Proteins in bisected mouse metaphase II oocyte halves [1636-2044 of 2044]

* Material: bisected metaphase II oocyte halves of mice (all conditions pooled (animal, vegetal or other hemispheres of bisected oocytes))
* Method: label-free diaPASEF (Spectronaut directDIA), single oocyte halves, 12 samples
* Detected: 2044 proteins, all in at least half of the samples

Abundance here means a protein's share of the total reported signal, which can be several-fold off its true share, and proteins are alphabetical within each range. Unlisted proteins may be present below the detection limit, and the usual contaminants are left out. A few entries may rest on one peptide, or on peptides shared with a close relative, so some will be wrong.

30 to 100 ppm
* Abcf1
* Abi1
* Acad11
* Acsl3
* Acsl4
* Add1
* Agps
* Aktip
* Alpl
* Anxa11
* App
* Armc10
* Arpc1a
* Ass1
* Atp6ap1
* Becn1
* Bin2
* Blvra
* Bmp15
* Bola1
* C2cd5
* Cab39
* Caprin1
* Cast
* Cd9
* Cdc42se2
* Cenpe
* Chmp2a
* Chmp2b
* Cirbp
* Cnot7
* Col6a1
* Col6a2
* Cpsf2
* Crip1
* Csnk1a1
* Ctnnd1
* Cul3
* Cyb5b
* Cyfip1
* Dap
* Dctn1
* Ddx46
* Diras2
* Dnajc10
* Dpm3
* Efhd1/Efhd2
* Egln1
* Eif3g
* Eif4b
* Eif5b
* Enoph1
* Ergic1
* Erlec1
* Ero1a
* Ero1b
* Ethe1
* Faf1
* Fam107b
* Fam177a1
* Fam8a1
* Farsa
* Farsb
* Fbl
* Fbxw13
* Fhl1
* Flnc
* Fnbp1l
* Focad
* Fus
* Gale
* Gdi1
* Gfer
* Glod4
* Golga2
* Golga5
* Golm1
* Gosr2
* Gpd1
* H1-5
* Hmga2
* Hnrnpm
* Hspg2
* Iah1
* Iars2
* Iscu
* Itpa
* Izumo1r
* Krt8
* Lclat1
* Lnpk
* Lrpprc
* Lrrfip2
* Luc7l2
* Lyrm4
* Lztfl1
* Map1b
* Mark2
* Mastl
* Mat1a
* Mcm3
* Mcm5
* Med30
* Men1
* Mff
* Mfn1
* Mlf2
* Mob1b/Mob1a
* Mospd1
* Mpi
* Mpz
* Mtap
* Mtmr7
* Mtmr9
* Myo18a
* Myof
* Nae1
* Nap1l1
* Ncapg
* Ndufa12
* Ndufa6
* Ndufaf7
* Ndufb8
* Ndufs4
* Ndufs7
* Ndufv1
* Ndufv3
* Nub1
* Nudt9
* Nup205
* Nup54
* Pak1
* Pak2
* Patl2
* Pcbd2
* Pccb
* Pcnp
* Pdhx
* Pdxp
* Pex14
* Phgdh
* Picalm
* Pigk
* Pigt
* Pisd
* Ppm1f
* Ppox
* Ppp2r5d
* Pramel26
* Prkar1a
* Prkar2a
* Prmt1
* Prpf8
* Pycard
* Rab3a
* Rala
* Rangap1
* Rnps1
* Rpl29
* S100a16
* Scamp1
* Scyl2
* Sdhb
* Sec63
* Sf3b1
* Sfxn3
* Sil1
* Slc39a8
* Smchd1
* Snap29
* Snrpd1
* Snu13
* Spag1
* Sri
* Srp68
* Srsf4
* Supt6h
* Syngr3
* Tax1bp1
* Tcl1b3
* Thy1
* Tmem165
* Tmem19
* Tmod3
* Tnks1bp1
* Trip13
* Triqk
* Ttc38
* Tulp3
* U2af1
* Ube2v2
* Ube3a
* Uqcr10
* Uqcrq
* Usp28
* Vps33b
* Vti1b
* Wdr37
* Wdr48
* Wtap
* Ybx1
* Yipf5
* Zcchc8
* Znf207

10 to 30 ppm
* Abce1
* Abcf2
* Abraxas2
* Acbd5
* Acp5
* Agfg1
* Agpat2
* Amy1/Amy2a5
* Ap3b1
* Ap3s1
* Arln
* Asf1b
* Asns
* Asz1
* Atg12
* Atp2b1
* Bcl2l13
* Brap
* Bspry
* Btaf1
* Bzw1
* Cacybp
* Camp
* Capza2
* Cars2
* Cbx3
* Cc2d1b
* Cd2ap
* Chp1
* Ciapin1
* Clpp
* Cobll1
* Cpsf7
* Crip2
* Ctnnb1
* Dazl
* Dcun1d5
* Ddhd1
* Dhx15
* Dipk2a
* Dnaaf5
* Dnajc11
* Dnajc8
* Dnmt3l
* Dpcd
* Dpysl3
* Echdc1
* Efl1
* Eif2a
* Eif2ak4
* Eif2b3
* Eif3h
* Emc8
* Emd
* Eps8
* Ern1
* Fabp4
* Fbxo22
* Fbxo38
* Flii
* Galnt12
* Gcc2
* Gga3
* Gmfb
* Gpcpd1
* Gusb
* Herc4
* Higd1a
* Hmbs
* Hmgcs1
* Hnrnpc
* Hnrnpul2
* Itgb2
* Kif14
* Kif20a
* Kif4
* Krt19
* Lamtor1
* Lamtor4
* Lmf2
* Mb
* Mink1
* Mix23
* Mllt10
* Mrpl46
* Naa15
* Naa16
* Naxd
* Ndufa5
* Nhlrc2
* Nolc1
* Nup133
* Nup43
* Ociad1
* Ogt
* Otulin
* Pafah1b2
* Palm3
* Parp1
* Pcmt1
* Pdap1
* Pex5
* Plin2
* Plod2
* Pmpca
* Postn
* Ppa2
* Ppif
* Ppil1
* Ppip5k2
* Ppp3ca
* Ptpn1
* Ptpn18
* Rad51
* Rap1b
* Rbm38
* Rfc2
* Rgs10
* Rida
* Rps29
* Rras2
* Safb
* Scarb2
* Serpinb5
* Serpinf1
* Sf3a1
* Sf3a3
* Sh3bgrl
* Shcbp1
* Slain1
* Slc23a2
* Smc4
* Smu1
* Snrnp40
* Snx18
* Snx2
* Spcs1
* Spdl1
* Specc1l
* Srrt
* Srsf10
* Ssna1
* Stard13
* Stk24
* Stxbp2
* Supv3l1
* Syap1
* Sytl4
* Syvn1
* Tacc1
* Tet3
* Tgm2
* Thbs1
* Thumpd1
* Timm9
* Tln2
* Tollip
* Tp53bp1
* Tpm4
* Tpr
* Tram1
* Trappc1
* Trmt112
* Ttc5
* Tuba3a
* Txlna
* Ubap2
* Uqcc1
* Usp47
* Uxs1
* Vamp4
* Vamp8
* Vti1a
* Wwc2
* Xrn2
* Zc3h6
* Zfand6
* Zswim3

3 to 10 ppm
* Abhd6
* Arhgap17
* Arl3
* Atpaf1
* B3glct
* Btf3
* Ccnb1
* Chkb
* Ece1
* Exosc4
* Get4
* Gm5478
* Gtpbp1
* Luc7l3
* Macf1
* Macroh2a1
* Map4k5
* mt-Co3
* Ndufs5
* Nup107
* Pramel25
* Rpap3
* Sec23ip
* Spryd7
* Srp72
* Trappc11
* Trip12